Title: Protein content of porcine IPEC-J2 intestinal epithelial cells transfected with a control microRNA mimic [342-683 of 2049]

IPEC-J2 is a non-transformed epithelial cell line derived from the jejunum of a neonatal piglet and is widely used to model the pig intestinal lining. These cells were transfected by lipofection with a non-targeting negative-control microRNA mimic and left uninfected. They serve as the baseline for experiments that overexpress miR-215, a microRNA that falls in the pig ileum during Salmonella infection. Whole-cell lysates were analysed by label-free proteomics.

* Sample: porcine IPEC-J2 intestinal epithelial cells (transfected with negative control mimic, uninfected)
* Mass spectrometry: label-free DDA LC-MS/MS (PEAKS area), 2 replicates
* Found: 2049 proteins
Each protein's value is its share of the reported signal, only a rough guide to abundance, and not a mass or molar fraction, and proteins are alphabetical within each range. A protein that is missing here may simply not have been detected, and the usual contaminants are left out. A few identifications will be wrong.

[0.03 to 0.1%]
gene name	protein
ACOT4	Uncharacterized protein
ALDH18A1	Delta-1-pyrroline-5-carboxylate synthase
ANXA4	Annexin
ATP2A2	Sarcoplasmic/endoplasmic reticulum calcium ATPase 2
ATP5PB	ATP synthase subunit b
CACYBP	Calcyclin-binding protein
CAND1	Cullin associated and neddylation dissociated 1
CAPNS1	Calcium-activated neutral proteinase small subunit
CAT	Catalase
CCAR2	Cell cycle and apoptosis regulator 2
CCN1	Cellular communication network factor 1
CCT7	T-complex protein 1 subunit eta
CD70	CD70 antigen
CLIP1	CAP-Gly domain containing linker protein 1
DARS1	Aspartate--tRNA ligase cytoplasmic
DCTN2	Dynactin subunit 2
DDB1	DNA damage-binding protein 1
DDX1	ATP-dependent RNA helicase DDX1
DDX17	RNA helicase
DHX15	RNA helicase
DPP3	Dipeptidyl peptidase 3
EIF2S3	Protein-synthesizing GTPase
EIF3D	Eukaryotic translation initiation factor 3 subunit D
EIF4G2	Eukaryotic translation initiation factor 4 gamma 2
ELAVL1	ELAV-like protein
ETF1	Eukaryotic peptide chain release factor subunit 1
ETFA	Electron transfer flavoprotein subunit alpha
GALE	UDP-glucose 4-epimerase
GCN1	GCN1 activator of EIF2AK4
GMPS	Glutamine amidotransferase
GOT1	Aspartate aminotransferase, cytoplasmic
GSR	Glutathione reductase
GSS	Glutathione synthetase
H1-4	H1.4 linker histone cluster member
HNRNPUL2	Heterogeneous nuclear ribonucleoprotein U like 2
IDH3A	Isocitrate dehydrogenase
ITGA6	Integrin subunit alpha 6
KRT8	Keratin 8
L3MBTL1	
LETM1	Leucine zipper-EF-hand-containing transmembrane protein 1
LOC110260088	Eukaryotic translation initiation factor 3 subunit C
MCM6	DNA helicase
MYO1C	Myosin IC
MYO1E	Myosin IE
NAP1L4	Nucleosome assembly protein 1 like 4
NASP	Nuclear autoantigenic sperm protein
NDUFS1	NADH-ubiquinone oxidoreductase 75 kDa subunit mitochondrial
OSTF1	Osteoclast-stimulating factor 1
PDHA1	Pyruvate dehydrogenase E1 component subunit alpha, somatic form, mitochondrial
PDLIM5	PDZ and LIM domain 5
PGRMC1	Membrane-associated progesterone receptor component 1
PPP1CA	Serine/threonine-protein phosphatase
PRKAR2A	cAMP-dependent protein kinase type II-alpha regulatory subunit
PSMA4	Proteasome subunit alpha type
PSMB2	Proteasome subunit beta
PSMC1	26S protease regulatory subunit 4
PSMD14	26S proteasome regulatory subunit RPN11
PUF60	60 kDa poly(U)-binding-splicing factor
QRICH1	Inosine-5'-monophosphate dehydrogenase
RBM3	Uncharacterized protein
RPL18	60S ribosomal protein L18
RPS11	40S ribosomal protein S11
RPS12	Small ribosomal subunit protein eS12
RPS16	Small ribosomal subunit protein uS9
RPS20	Small ribosomal subunit protein uS10
RPS9	40S ribosomal protein S9
RSL1D1	Ribosomal L1 domain containing 1
RUVBL1	RuvB-like helicase
SDCBP2	Syndecan binding protein 2
SERPINB6	Serpin family B member 6
SF3B2	Splicing factor 3B subunit 2
SHMT2	Serine hydroxymethyltransferase
SNRPA	U1 small nuclear ribonucleoprotein A
SNX2	Sorting nexin-2
STRAP	Serine-threonine kinase receptor-associated protein
SUCLG2	Succinate--CoA ligase
TACSTD1	Epithelial cell adhesion molecule
THY1	Thy-1 antigen
TPD52L2	TPD52 like 2
TTLL12	Tubulin tyrosine ligase like 12
TWF1	Twinfilin actin binding protein 1
TXNL1	Thioredoxin like 1
UPF1	UPF1 RNA helicase and ATPase
VAT1	Synaptic vesicle membrane protein VAT-1 homolog
YAP1	Yes1 associated transcriptional regulator
ZYX	Zyxin

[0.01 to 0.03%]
symbol	description
A0A287AW71	60S ribosomal protein L9
ACAA1	3-ketoacyl-CoA thiolase peroxisomal isoform X1
ACADVL	Acyl-CoA dehydrogenase very long chain
ACSL3	Acyl-CoA synthetase long chain family member 3
ACTBL2	Actin beta like 2
AIMP2	Aminoacyl tRNA synthase complex-interacting multifunctional protein 2
AIP	AH receptor-interacting protein
AK2	Adenylate kinase 2 mitochondrial
AK4	Adenylate kinase 4 mitochondrial
AKR1A1	Aldo-keto reductase family 1 member A1
ALDH7A1	Aldehyde dehydrogenase (NAD(+))
ALDH9A1	4-trimethylaminobutyraldehyde dehydrogenase
ANP32A	Acidic leucine-rich nuclear phosphoprotein 32 family member A
AP1B1	AP complex subunit beta
AP2B1	AP complex subunit beta
APEX1	DNA-(apurinic or apyrimidinic site) endonuclease
APMAP	Adipocyte plasma membrane-associated protein
ARL6IP5	PRA1 family protein 3
ARPC3	Actin-related protein 2/3 complex subunit 3
ATL3	Atlastin GTPase 3
ATP1B1	Sodium/potassium-transporting ATPase subunit beta
ATP5F1D	ATP synthase F1 subunit delta
ATP5PD	ATP synthase subunit d mitochondrial
ATP6V1E1	Uncharacterized protein
BAIAP2	Brain-specific angiogenesis inhibitor 1-associated protein 2
BCAP31	B-cell receptor-associated protein
BCL2L13	BCL2 like 13
BLVRB	Biliverdin reductase B
BZW1	Basic leucine zipper and W2 domain-containing protein 1
C1QBP	Complement component 1 Q subcomponent-binding protein mitochondrial
C9H11orf54	Chromosome 9 C11orf54 homolog
CAPRIN1	Cell cycle associated protein 1
CAPZA2	F-actin-capping protein subunit alpha-2
CD46	Membrane cofactor protein
CD63	Tetraspanin
CDC37	Hsp90 chaperone protein kinase-targeting subunit
CDK1	Cell division cycle 2
CDK6	Cyclin-dependent kinase 6
CHMP4B	Uncharacterized protein
CHORDC1	Cysteine and histidine-rich domain-containing protein 1
CNDP2	Carnosine dipeptidase 2
CNN3	Calponin
COLGALT1	Glycosyltransferase 25 domain containing 1
COPE	Coatomer subunit epsilon
COX5B	Cytochrome c oxidase subunit 5B, mitochondrial
CPD	Carboxypeptidase D
CPNE1	Uncharacterized protein
CPNE3	Copine 3
CRAT	Carnitine O-acetyltransferase
CSNK2A1	Protein kinase domain-containing protein
CSNK2B	Casein kinase II subunit beta
CSRP1	Cysteine and glycine rich protein 1
CTNNB1	Catenin beta 1
CTPS1	CTP synthase
DDAH1	Dimethylargininase
DDAH2	Dimethylargininase
DPYSL2	Dihydropyrimidinase-related protein 2
EFTUD2	116 kDa U5 small nuclear ribonucleoprotein component
EGFR	Receptor protein-tyrosine kinase
EHD1	EH domain containing 1
EIF2S2	Eukaryotic translation initiation factor 2 subunit beta
EIF3E	Eukaryotic translation initiation factor 3 subunit E
EIF3F	Eukaryotic translation initiation factor 3 subunit F
EIF3H	Eukaryotic translation initiation factor 3 subunit H
EIF3I	Eukaryotic translation initiation factor 3 subunit I
EIF3L	Eukaryotic translation initiation factor 3 subunit L
EIF3M	Eukaryotic translation initiation factor 3 subunit M
EIF4A3	Eukaryotic initiation factor 4A-III
EIF4B	Eukaryotic translation initiation factor 4B isoform 1
EIF5	Eukaryotic translation initiation factor 5
EPS8	Epidermal growth factor receptor pathway substrate 8
ERLIN2	ER lipid raft associated 2
ERP29	Endoplasmic reticulum resident protein 29
ESD	S-formylglutathione hydrolase
FABP3	Fatty acid-binding protein, heart
FARSB	Phenylalanyl-tRNA synthetase beta subunit
FEN1	Flap endonuclease 1
FKBP4	Peptidylprolyl isomerase
FUBP1	Far upstream element binding protein 1
G3BP2	G3BP stress granule assembly factor 2
GALK1	Galactokinase 1
GET3	
GFM1	Elongation factor G mitochondrial
GLO1	Lactoylglutathione lyase
GLRX	Glutaredoxin-1
GNAI2	G protein subunit alpha i2
GNB1	G protein subunit beta 1
GNB2	G protein subunit beta 2
GOLT1B	Golgi transport 1B
GSPT1	Eukaryotic peptide chain release factor GTP-binding subunit ERF3A isoform 1
H1-3	Histone H2B
H2AX	Histone H2A
HADH	Hydroxyacyl-coenzyme A dehydrogenase, mitochondrial
HADHB	Uncharacterized protein
HARS1	Histidine--tRNA ligase cytoplasmic
HDAC1	Histone deacetylase 1
HDGF	Heparin binding growth factor
HINT1	Histidine triad nucleotide binding protein 1
HIST1H3E	Histone H3
HNRNPD	Heterogeneous nuclear ribonucleoprotein D
HNRNPH2	Heterogeneous nuclear ribonucleoprotein H2
HNRNPM	Heterogeneous nuclear ribonucleoprotein M
HSD17B10	Hydroxysteroid 17-beta dehydrogenase 10
HSD17B12	Hydroxysteroid 17-beta dehydrogenase 12
HSD17B4	Hydroxysteroid 17-beta dehydrogenase 4
IMPA1	Inositol-1-monophosphatase
INF2	Uncharacterized protein
IPO5	Importin 5
IPO7	Importin-7
ISOC1	Isochorismatase domain containing 1
KARS1	Lysine--tRNA ligase
KPNA2	Importin subunit alpha
LAMP1	Lysosomal associated membrane protein 1
LARP1	La ribonucleoprotein 1 translational regulator
LMAN1	Lectin mannose binding 1
LMAN2	Lectin mannose binding 2
LOC100626015	Nodal modulator 1
LRRC59	Leucine rich repeat containing 59
LRRFIP1	Uncharacterized protein
LTA4H	Leukotriene A(4) hydrolase
MARCKS	Myristoylated alanine rich protein kinase C substrate
MAT2A	S-adenosylmethionine synthase
MCU	Calcium uniporter protein
MTAP	S-methyl-5'-thioadenosine phosphorylase
MTCH2	Uncharacterized protein
MYH11	Myosin-11
MYL6	Myosin light polypeptide 6
NAMPT	Nicotinamide phosphoribosyltransferase
NARS1	Asparagine--tRNA ligase
NCKAP1	NCK associated protein 1
NME1	Nucleoside diphosphate kinase
NMT1	Glycylpeptide N-tetradecanoyltransferase
NOP56	NOP56 ribonucleoprotein
NOP58	NOP58 ribonucleoprotein
NPC1	NPC intracellular cholesterol transporter 1
NPM3	Nucleophosmin/nucleoplasmin 3
NSDHL	Sterol-4-alpha-carboxylate 3-dehydrogenase decarboxylating isoform X1
NSUN2	NOL1/NOP2/Sun domain family member 2
NUDC	Nuclear distribution protein C homolog
OLA1	Obg-like ATPase 1
OSBP	Oxysterol-binding protein
PA2G4	Peptidase_M24 domain-containing protein
PACSIN2	Protein kinase C and casein kinase substrate in neurons 2
PAFAH1B2	Platelet activating factor acetylhydrolase 1b catalytic subunit 2
PALM2AKAP2	AKAP2_C domain-containing protein
PARK7	Maillard deglycase
PCMT1	Protein-L-isoaspartate(D-aspartate) O-methyltransferase
PDAP1	PDGFA associated protein 1
PDXDC1	Pyridoxal-dependent decarboxylase domain-containing protein 1
PEPD	Peptidase D
PFKL	ATP-dependent 6-phosphofructokinase
PGM5	Phosphoglucomutase 5
PKP3	Plakophilin 3
PLOD3	Procollagen-lysine 5-dioxygenase
PNP	Purine nucleoside phosphorylase
POR	NADPH--cytochrome P450 reductase
PPIF	Peptidyl-prolyl cis-trans isomerase
PPM1G	Protein phosphatase 1G
PPP2R1B	Serine/threonine-protein phosphatase 2A 65 kDa regulatory subunit A beta isoform
PRDX2	Peroxiredoxin-2
PRPF19	Pre-mRNA-processing factor 19
PRRC2C	Proline rich coiled-coil 2C
PSMB3	Proteasome subunit beta
PSMB4	Proteasome subunit beta
PSMB6	Proteasome subunit beta
PSMC5	26S proteasome regulatory subunit 8
PSMD11	Proteasome 26S subunit non-ATPase 11
PSMD12	26S proteasome non-ATPase regulatory subunit 12
PSMD13	26S proteasome non-ATPase regulatory subunit 13
PSMD3	26S proteasome non-ATPase regulatory subunit 3
PSMD6	26S proteasome non-ATPase regulatory subunit 6
PSMD7	Proteasome 26S subunit non-ATPase 7
PSME1	Proteasome activator complex subunit 1
PSME3	Proteasome activator complex subunit 3
PSPC1	Paraspeckle component 1
PTPN11	Tyrosine-protein phosphatase non-receptor type
PTPN12	Tyrosine-protein phosphatase non-receptor type 12
PYGL	Alpha-1 4 glucan phosphorylase
PYGM	Alpha-1 4 glucan phosphorylase
RAB11A	Ras-related protein Rab-11A
RAB1A	Ras-related protein Rab-1A
RAB5C	RAB5C member RAS oncogene family
RAC1	Rac family small GTPase 1
RALY	RALY heterogeneous nuclear ribonucleoprotein
RASA1	RAS p21 protein activator 1
RBBP4	RB binding protein 4 chromatin remodeling factor
RBM14	RNA binding motif protein 14
RBM39	RNA binding motif protein 39
RBMX	RNA-binding motif protein X chromosome isoform 1
RHOA	Ras homolog family member A
RIDA	2-iminobutanoate/2-iminopropanoate deaminase
RPL11	60S ribosomal protein L11
RPL13A	60S ribosomal protein L13a
RPL15	Ribosomal protein L15
RPL17-C18orf32	60S ribosomal protein L17
RPL22	Large ribosomal subunit protein eL22
RPL24	TRASH domain-containing protein
RPL27	Large ribosomal subunit protein eL27
RPL27A	60S ribosomal protein L27a
RPL31	Large ribosomal subunit protein eL31
RPL32	Large ribosomal subunit protein eL32
RPL34	Large ribosomal subunit protein eL34
RPL35	Large ribosomal subunit protein uL29
RPL38	60S ribosomal protein L38
RPLP1	60S acidic ribosomal protein P1
RPS15	40S ribosomal protein S15
RPS15A	40S ribosomal protein S15a
RPS23	40S ribosomal protein S23
RPS26	Small ribosomal subunit protein eS26
RPS6KA3	Ribosomal protein S6 kinase
RRAS2	Uncharacterized protein
RTN4	Reticulon
RUVBL2	RuvB-like helicase
SEC23A	Protein transport protein SEC23
SEC23B	Protein transport protein SEC23
SEC24C	SEC24 homolog C COPII coat complex component
SEC31A	SEC31 homolog A COPII coat complex component
SEL1L	SEL1L adaptor subunit of ERAD E3 ubiquitin ligase
SET	Uncharacterized protein
SF3A1	Splicing factor 3a subunit 1
SF3B3	Splicing factor 3B subunit 3
SLC25A11	Mitochondrial 2-oxoglutarate/malate carrier protein isoform 1
SLC25A22	Mitochondrial glutamate carrier 1 isoform X1
SLC25A6	ADP/ATP translocase
SLC3A2	Solute carrier family 3 member 2
SNRNP200	Protogenin isoform X1
SOD1	Superoxide dismutase [Cu-Zn]
SRPRA	SRP receptor subunit alpha
SRPRB	Signal recognition particle receptor subunit beta
SRSF2	Serine/arginine-rich splicing factor 2
SRSF7	Serine and arginine rich splicing factor 7
SSR1	Signal sequence receptor subunit alpha
SSR4	Signal sequence receptor subunit delta
ST13	TPR_REGION domain-containing protein
STARD10	StAR related lipid transfer domain containing 10
STIM1	Stromal interaction molecule 1
STOML2	Stomatin like 2
SUB1	Activated RNA polymerase II transcriptional coactivator p15
SWAP70	Switching B cell complex subunit SWAP70
THOP1	Thimet oligopeptidase
TMED9	Transmembrane emp24 domain-containing protein 9
TNPO1	Transportin 1
TOMM70	Mitochondrial import receptor subunit TOM70
TOR1AIP1	Torsin 1A interacting protein 1
TXNDC5	Thioredoxin domain containing 5
U2AF2	U2 snRNP auxiliary factor large subunit
UBAP2L	Ubiquitin associated protein 2 like
USO1	General vesicular transport factor p115
USP14	Ubiquitin carboxyl-terminal hydrolase
VAPA	VAMP associated protein A
VASP	Vasodilator-stimulated phosphoprotein
VIM	Vimentin
VWA5A	von Willebrand factor A domain containing 5A
XPNPEP1	X-prolyl aminopeptidase (Aminopeptidase P) 1 soluble
XRN2	5'-3' exoribonuclease
YBX3	Y-box binding protein 3